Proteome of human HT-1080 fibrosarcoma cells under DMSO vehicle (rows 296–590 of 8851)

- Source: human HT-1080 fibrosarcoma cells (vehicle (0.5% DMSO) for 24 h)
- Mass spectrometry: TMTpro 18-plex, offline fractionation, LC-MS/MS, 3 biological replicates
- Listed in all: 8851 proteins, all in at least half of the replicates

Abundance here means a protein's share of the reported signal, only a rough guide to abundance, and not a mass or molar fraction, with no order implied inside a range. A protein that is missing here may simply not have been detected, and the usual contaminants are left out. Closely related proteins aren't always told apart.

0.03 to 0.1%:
ATP-binding cassette sub-family E member 1 (ABCE1); Isoform of P24752, Acetyl-CoA acetyltransferase 1 (ACAT1); Actin, aortic smooth muscle (ACTA2); Actin-related protein 3 (ACTR3); Double-stranded RNA-specific adenosine deaminase (ADAR); Alcohol dehydrogenase class-3 (ADH5); Mitochondrial inner membrane m-AAA protease component AFG3L2 (AFG3L2); Protein AHNAK2 (AHNAK2).
Activator of 90 kDa heat shock protein ATPase homolog 1 (AHSA1); Adenylate kinase 2, mitochondrial (AK2); Acidic leucine-rich nuclear phosphoprotein 32 family member A (ANP32A); AP-2 complex subunit alpha-1 (AP2A1); Isoform of Q96CW1, AP-2 complex subunit mu (AP2M1); Adipocyte plasma membrane-associated protein (APMAP); Adenine phosphoribosyltransferase (APRT); Coatomer subunit delta (ARCN1).
ADP-ribosylation factor 1 (ARF1); ADP-ribosylation factor 4 (ARF4); Rho guanine nucleotide exchange factor 2 (ARHGEF2); Actin-related protein 2/3 complex subunit 1A (ARPC1A); Actin-related protein 2/3 complex subunit 2 (ARPC2); ATPase family AAA domain-containing protein 3B (ATAD3B); ATP synthase peripheral stalk subunit OSCP, mitochondrial (ATP5PO); V-type proton ATPase subunit B, brain isoform (ATP6V1B2).
Ataxin-2-like protein (ATXN2L); B-cell receptor-associated protein 31 (BCAP31); Bcl-2-associated transcription factor 1 (BCLAF1); Transcription factor BTF3 (BTF3); eIF5-mimic protein 1 (BZW2); Calcyclin-binding protein (CACYBP); Multifunctional protein CAD (CAD); Caldesmon (CALD1).
Calumenin (CALU); Calpain small subunit 1 (CAPNS1); Caprin-1 (CAPRIN1); F-actin-capping protein subunit alpha-1 (CAPZA1); F-actin-capping protein subunit beta (CAPZB); Cysteine--tRNA ligase, cytoplasmic (CARS1); Calpastatin (CAST); Hsp90 co-chaperone Cdc37 (CDC37).
CCAAT/enhancer-binding protein zeta (CEBPZ); Isoform of Q9NX63, Coiled-coil-helix-coiled-coil-helix domain containing 3 (CHCHD3); Chloride intracellular channel protein 1 (CLIC1); Clathrin light chain A (CLTA); Isoform of Q99439, Calponin (CNN2); CCR4-NOT transcription complex subunit 1 (CNOT1); Coatomer subunit beta (COPB1); Coatomer subunit gamma-1 (COPG1).
Coronin-1C (CORO1C); Copine-3 (CPNE3); Citrate synthase, mitochondrial (CS); Cysteine and glycine-rich protein 1 (CSRP1); Catenin alpha-1 (CTNNA1); Isoform of P07858, Cathepsin B (CTSB); Cytochrome c (CYCS); Aspartate--tRNA ligase, mitochondrial (DARS2).
Dolichyl-diphosphooligosaccharide--protein glycosyltransferase 48 kDa subunit (DDOST); ATP-dependent RNA helicase DDX1 (DDX1); ATP-dependent RNA helicase DDX18 (DDX18); Isoform of P35659, DEK oncogene (DNA binding), isoform CRA_b (DEK); Exosome complex exonuclease RRP44 (DIS3); Dihydrolipoyl dehydrogenase, mitochondrial (DLD); DnaJ homolog subfamily A member 1 (DNAJA1); DnaJ homolog subfamily A member 2 (DNAJA2).
DNA (cytosine-5)-methyltransferase 1 (DNMT1); Isoform of Q16555, Dihydropyrimidinase like 2 (DPYSL2); Isoform of Q03001, Dystonin (DST); readthrough, S-phase kinase-associated protein 1 (E5RI56); Proteasome adapter and scaffold protein ECM29 (ECPAS); Isoform of P29692, Eukaryotic translation elongation factor 1 delta (EEF1D); Eukaryotic translation initiation factor 2A (EIF2A); Eukaryotic translation initiation factor 2 subunit 3 (EIF2S3).
Eukaryotic translation initiation factor 3 subunit D (EIF3D); Isoform of P60228, Eukaryotic translation initiation factor 3 subunit E (EIF3E); Isoform of O00303, Eukaryotic translation initiation factor 3 subunit F (EIF3F); Eukaryotic translation initiation factor 3 subunit L (EIF3L); Eukaryotic initiation factor 4A-III (EIF4A3); Isoform of P23588, Eukaryotic translation initiation factor 4B (EIF4B); Band 4.1-like protein 3 (EPB41L3); Ephrin type-A receptor 2 (EPHA2).
ERO1-like protein alpha (ERO1A); Endoplasmic reticulum resident protein 29 (ERP29); Isoform of P13804, Electron transfer flavoprotein subunit alpha (ETFA); Phenylalanine--tRNA ligase beta subunit (FARSB); rRNA 2'-O-methyltransferase fibrillarin (FBL); Flap endonuclease 1 (FEN1); Fumarate hydratase, mitochondrial (FH); Peptidyl-prolyl cis-trans isomerase FKBP10 (FKBP10).
Peptidyl-prolyl cis-trans isomerase FKBP1A (FKBP1A); Filamin-C (FLNC); Isoform of P51114, RNA-binding protein FXR1 (FXR1); Elongation factor G, mitochondrial (GFM1); Glutamine--fructose-6-phosphate aminotransferase [isomerizing] 2 (GFPT2); Golgi apparatus protein 1 (GLG1); Lactoylglutathione lyase (GLO1); Guanine nucleotide-binding protein G(I)/G(S)/G(T) subunit beta-1 (GNB1).
Guanine nucleotide-binding protein G(I)/G(S)/G(O) subunit gamma-12 (GNG12); Aspartate aminotransferase, cytoplasmic (GOT1); Glycerol-3-phosphate dehydrogenase, mitochondrial (GPD2); GrpE protein homolog 1, mitochondrial (GRPEL1); Glutathione S-transferase P (GSTP1); General transcription factor II-I (GTF2I); Histone H1.4 (H1-4); Isoform of Q5TEC6, H3.7 histone (putative) (H3-7).
readthrough, 40S ribosomal protein S17 (H3BNC9); Trifunctional enzyme subunit alpha, mitochondrial (HADHA); Trifunctional enzyme subunit beta, mitochondrial (HADHB); Hepatoma-derived growth factor (HDGF); HEAT repeat-containing protein 1 (HEATR1); Beta-hexosaminidase subunit beta (HEXB); Hexokinase-2 (HK2); Signal peptide peptidase (HM13).
Heterogeneous nuclear ribonucleoprotein A/B (HNRNPAB); Isoform of O14979, Heterogeneous nuclear ribonucleoprotein D like (HNRNPDL); Isoform of P31943, Heterogeneous nuclear ribonucleoprotein H1 (HNRNPH1); Heterogeneous nuclear ribonucleoprotein R (HNRNPR); Heterogeneous nuclear ribonucleoprotein U-like protein 2 (HNRNPUL2); Heterochromatin protein 1-binding protein 3 (HP1BP3); Peroxisomal multifunctional enzyme type 2 (HSD17B4); Isoform of P0DMV9, Heat shock 70 kDa protein 1B (HSPA1B).
Isoleucine--tRNA ligase, mitochondrial (IARS2); Gamma-interferon-inducible protein 16 (IFI16); Isoform of Q9Y6M1, Insulin like growth factor 2 mRNA binding protein 2 (IGF2BP2); Inhibitor of nuclear factor kappa-B kinase-interacting protein (IKBIP); Interleukin enhancer-binding factor 2 (ILF2); Importin-7 (IPO7); Integrin alpha-6 (ITGA6); Integrin alpha-V (ITGAV).
Inositol 1,4,5-trisphosphate-gated calcium channel ITPR3 (ITPR3); Lysine--tRNA ligase (KARS1); La-related protein 1 (LARP1); LIM and SH3 domain protein 1 (LASP1); Vesicular integral-membrane protein VIP36 (LMAN2); Isoform of P36776, Lon protease homolog, mitochondrial (LONP1); Leucine-rich repeat flightless-interacting protein 1 (LRRFIP1); Core histone macro-H2A.1 (MACROH2A1).
Isoform of P27816, Microtubule-associated protein (MAP4); Methionine--tRNA ligase, cytoplasmic (MARS1); DNA replication licensing factor MCM2 (MCM2); DNA replication licensing factor MCM3 (MCM3); DNA replication licensing factor MCM4 (MCM4); DNA replication licensing factor MCM5 (MCM5); Malate dehydrogenase, cytoplasmic (MDH1); Midasin (MDN1).
Neprilysin (MME); Metastasis-associated protein MTA2 (MTA2); Isoform of Q6UB35, formate--tetrahydrofolate ligase (MTHFD1L); Exosome RNA helicase MTR4 (MTREX); Major vault protein (MVP); Myb-binding protein 1A (MYBBP1A); Isoform of Q15746, Myosin light chain kinase, smooth muscle (MYLK); Unconventional myosin-Ic (MYO1C).
Nicotinamide phosphoribosyltransferase (NAMPT); Nuclear autoantigenic sperm protein (NASP); Isoform of Q6PIU2, Neutral cholesterol ester hydrolase 1 (NCEH1); NADH-ubiquinone oxidoreductase 75 kDa subunit, mitochondrial (NDUFS1); Nucleolar complex protein 2 homolog (NOC2L); Isoform of Q14978, Nucleolar and coiled-body phosphoprotein 1 (NOLC1); Nucleolar protein 56 (NOP56); Nucleolar protein 58 (NOP58).
Puromycin-sensitive aminopeptidase (NPEPPS); Isoform of P06748, Nucleophosmin (NPM1); RNA cytosine C(5)-methyltransferase NSUN2 (NSUN2); Nuclear pore complex protein Nup153 (NUP153); Nuclear pore complex protein Nup155 (NUP155); Nuclear pore complex protein Nup205 (NUP205); Nuclear pore complex protein Nup93 (NUP93); Ornithine aminotransferase, mitochondrial (OAT).
Isoform of Q9NTK5, Obg-like ATPase 1 (OLA1); Dynamin-like GTPase OPA1, mitochondrial (OPA1); Isoform of P07237, protein disulfide-isomerase (P4HB); Proliferation-associated protein 2G4 (PA2G4); Polyadenylate-binding protein 4 (PABPC4); Phosphoenolpyruvate carboxykinase [GTP], mitochondrial (PCK2); Isoform of Q14690, Programmed cell death 11 (PDCD11); Sister chromatid cohesion protein PDS5 homolog A (PDS5A).
Pescadillo homolog (PES1); ATP-dependent 6-phosphofructokinase, platelet type (PFKP); Phosphoglycerate mutase 1 (PGAM1); 6-phosphogluconate dehydrogenase, decarboxylating (PGD); Phosphopentomutase (PGM2); Prohibitin 1 (PHB1); Pinin (PNN); Serine/threonine-protein phosphatase PP1-beta catalytic subunit (PPP1CB).
Protein phosphatase 1 regulatory subunit 12A (PPP1R12A); Isoform of P30153, Protein phosphatase 2 scaffold subunit Aalpha (PPP2R1A); Thioredoxin-dependent peroxide reductase, mitochondrial (PRDX3); Protein arginine N-methyltransferase 1 (PRMT1); Pre-mRNA-processing factor 19 (PRPF19); Pre-mRNA-processing factor 6 (PRPF6); Protein PRRC2C (PRRC2C); PC4 and SFRS1-interacting protein (PSIP1).
Proteasome subunit alpha type-4 (PSMA4); Isoform of P60900, Proteasome subunit alpha type (PSMA6); Proteasome subunit alpha type-7 (PSMA7); Proteasome subunit beta type-2 (PSMB2); Proteasome subunit beta type-3 (PSMB3); Proteasome subunit beta type-7 (PSMB7); 26S proteasome regulatory subunit 4 (PSMC1); 26S proteasome regulatory subunit 7 (PSMC2).
Isoform of P17980, Proteasome 26S subunit, ATPase 3 (PSMC3); 26S proteasome regulatory subunit 6B (PSMC4); 26S proteasome regulatory subunit 8 (PSMC5); 26S proteasome non-ATPase regulatory subunit 12 (PSMD12); 26S proteasome non-ATPase regulatory subunit 14 (PSMD14); 26S proteasome non-ATPase regulatory subunit 3 (PSMD3); Isoform of P48556, 26S proteasome non-ATPase regulatory subunit 8 (PSMD8); Proteasome activator complex subunit 1 (PSME1).
Isoform of P26599, Polypyrimidine tract-binding protein 1 (PTBP1); Glutamine--tRNA ligase (QARS1); Ras-related protein Rab-11B (RAB11B); UV excision repair protein RAD23 homolog B (RAD23B); Ankycorbin (RAI14); GTP-binding nuclear protein Ran (RAN); Ran GTPase-activating protein 1 (RANGAP1); Histone-binding protein RBBP7 (RBBP7).
RNA-binding protein 14 (RBM14); RNA-binding protein 25 (RBM25); Protein RCC2 (RCC2); Reticulocalbin-1 (RCN1); Ribonuclease inhibitor (RNH1); Large ribosomal subunit protein uL5 (RPL11); Isoform of Q07020, Ribosomal protein L18 (RPL18); Large ribosomal subunit protein eL20 (RPL18A).
Large ribosomal subunit protein eL27 (RPL27); Large ribosomal subunit protein eL30 (RPL30); Large ribosomal subunit protein eL34 (RPL34); Large ribosomal subunit protein uL29 (RPL35); Large ribosomal subunit protein eL33 (RPL35A); Large ribosomal subunit protein uL18 (RPL5); Large ribosomal subunit protein uL2 (RPL8); Isoform of P04844, Dolichyl-diphosphooligosaccharide--protein glycosyltransferase subunit 2 (RPN2).
Small ribosomal subunit protein eS12 (RPS12); Small ribosomal subunit protein uS9 (RPS16); Small ribosomal subunit protein uS10 (RPS20); Small ribosomal subunit protein eS28 (RPS28); Small ribosomal subunit protein uS7 (RPS5); Small ribosomal subunit protein eS6 (RPS6); RRP12-like protein (RRP12); Ribosome biogenesis regulatory protein homolog (RRS1).
Reticulon-4 (RTN4); RuvB-like 1 (RUVBL1); Protein S100-A11 (S100A11); Protein S100-A13 (S100A13); SUMO-activating enzyme subunit 1 (SAE1); Scaffold attachment factor B1 (SAFB); Isoform of P49591, serine--tRNA ligase (SARS1); Lysosome membrane protein 2 (SCARB2).
Succinate dehydrogenase [ubiquinone] flavoprotein subunit, mitochondrial (SDHA); Succinate dehydrogenase [ubiquinone] iron-sulfur subunit, mitochondrial (SDHB); Protein SET (SET); Splicing factor 3A subunit 1 (SF3A1); SH3 domain-binding glutamic acid-rich-like protein 3 (SH3BGRL3); SWI/SNF-related matrix-associated actin-dependent regulator of chromatin subfamily A member 5 (SMARCA5); SWI/SNF complex subunit SMARCC1 (SMARCC1); Structural maintenance of chromosomes protein 1A (SMC1A).
Structural maintenance of chromosomes protein 3 (SMC3); Structural maintenance of chromosomes protein 4 (SMC4); U1 small nuclear ribonucleoprotein 70 kDa (SNRNP70); Superoxide dismutase [Cu-Zn] (SOD1); Signal recognition particle subunit SRP72 (SRP72); Signal recognition particle 9 kDa protein (SRP9); Signal recognition particle receptor subunit alpha (SRPRA); Serine/arginine repetitive matrix protein 2 (SRRM2).
Serrate RNA effector molecule homolog (SRRT); Isoform of Q07955, Serine/arginine-rich splicing factor 1 (SRSF1); Serine/arginine-rich splicing factor 2 (SRSF2); FACT complex subunit SSRP1 (SSRP1); Serine-threonine kinase receptor-associated protein (STRAP); Dolichyl-diphosphooligosaccharide--protein glycosyltransferase subunit STT3B (STT3B); Isoform of O75347, Tubulin-specific chaperone A (TBCA); Transcription factor A, mitochondrial (TFAM).
Thyroid hormone receptor-associated protein 3 (THRAP3); Mitochondrial import inner membrane translocase subunit TIM44 (TIMM44); Tight junction protein 2 (TJP2); Transmembrane emp24 domain-containing protein 9 (TMED9); Lamina-associated polypeptide 2, isoform alpha (TMPO); Transportin-1 (TNPO1); Tripeptidyl-peptidase 2 (TPP2); Transformer-2 protein homolog beta (TRA2B).
Heat shock protein 75 kDa, mitochondrial (TRAP1); Splicing factor U2AF 65 kDa subunit (U2AF2); SUMO-activating enzyme subunit 2 (UBA2); Regulator of nonsense transcripts 1 (UPF1); Cytochrome b-c1 complex subunit 1, mitochondrial (UQCRC1); Cytochrome b-c1 complex subunit 2, mitochondrial (UQCRC2); General vesicular transport factor p115 (USO1); Ubiquitin carboxyl-terminal hydrolase 5 (USP5).
Ubiquitin carboxyl-terminal hydrolase 7 (USP7); Valine--tRNA ligase (VARS1); Vacuolar protein sorting-associated protein 35 (VPS35); Tryptophan--tRNA ligase, cytoplasmic (WARS1); WD repeat-containing protein 3 (WDR3); 14-3-3 protein beta/alpha (YWHAB); 14-3-3 protein theta (YWHAQ).